XP_003134774.1 – leiomodin-2 in Sus scrofa

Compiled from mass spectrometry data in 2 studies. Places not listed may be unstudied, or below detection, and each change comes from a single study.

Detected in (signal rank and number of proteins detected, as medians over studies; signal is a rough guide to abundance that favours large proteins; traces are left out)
skeletal muscle — rank 870 of 1800 (2 studies, 780 to 970)
heart — rank 1000 of 1700 (1 study)
skeletal muscle (upper arm) — rank 1000 of 1600 (1 study)
skeletal muscle (thigh) — rank 1200 of 1700 (1 study)